# COQ10A, Coenzyme Q10A in Sus scrofa [ENSSSCP00000022626]

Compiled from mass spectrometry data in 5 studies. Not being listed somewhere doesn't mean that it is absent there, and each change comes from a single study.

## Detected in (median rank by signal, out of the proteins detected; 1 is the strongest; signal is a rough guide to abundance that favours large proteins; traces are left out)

skeletal muscle — rank 740 of 3000 (1 study)
right ventricle — rank 1000 of 5000 (1 study)
left ventricle — rank 1200 of 5000 (1 study)
heart — rank 1200 of 2400 (1 study)
right atrium — rank 1900 of 5200 (1 study)
left atrium — rank 2200 of 5200 (1 study)
pituitary gland — rank 4200 of 6400 (1 study)

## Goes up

longissimus dorsi muscle of large-body Lijiang pigs | 6 months vs 0 months old, large-body Lijiang pigs | 4.2× (n=3)
longissimus dorsi muscle of small-body Lijiang pigs | 6 months vs 0 months old, small-body Lijiang pigs | 2.8× (n=3)

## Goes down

skeletal muscle (tibialis cranialis) of 3.5-month-old pigs | Duchenne muscular dystrophy model (DMD exon 52 deletion) vs wild type | 2.2× (n=3)